# DCXR, L-xylulose reductase, Macaca mulatta

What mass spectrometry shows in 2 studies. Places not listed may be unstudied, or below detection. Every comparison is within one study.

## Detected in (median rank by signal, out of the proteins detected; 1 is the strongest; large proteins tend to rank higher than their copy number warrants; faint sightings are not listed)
- liver [rank 26 of 4900 (1 study)]
- kidney [rank 68 of 5900 (1 study)]
- thyroid gland [rank 340 of 5000 (1 study)]
- lung [rank 370 of 6200 (1 study)]
- pituitary gland [rank 580 of 7200 (1 study)]
- fallopian tube [rank 730 of 6400 (1 study)]
- duodenum [rank 740 of 5900 (1 study)]
- hypothalamus [rank 750 of 6100 (1 study)]
- ovary [rank 690 of 4400 (1 study)]
- adrenal gland [rank 980 of 7100 (1 study)]
- frontal pole [rank 900 of 6000 (1 study)]
- uterus [rank 810 of 4800 (1 study)]
- spleen [rank 1000 of 6400 (1 study)]
- superior temporal gyrus [rank 1000 of 6000 (1 study)]
- hippocampus [rank 1000 of 5800 (1 study)]
- supramarginal gyrus [rank 1100 of 6200 (1 study)]
- aortic arch [rank 1000 of 4800 (1 study)]
- pancreas [rank 1200 of 5300 (1 study)]
- thymus [rank 1400 of 6800 (1 study)]
- stomach [rank 1400 of 6600 (1 study)]
- cecum [rank 1400 of 6500 (1 study)]
- carotid artery [rank 1200 of 4500 (1 study)]
- ileocecum [rank 1300 of 5300 (1 study)]
- femoral vein [rank 1100 of 3300 (1 study)]
- femoral artery [rank 1200 of 3500 (1 study)]
- heart [rank 1300 of 3300 (1 study)]
- skeletal muscle [rank 1100 of 2000 (1 study)]
- seminal plasma [rank 1000 of 1600 (1 study)]
- facial skin [rank 1500 of 3400 (1 study)]
- skin of back [rank 1900 of 5300 (1 study)]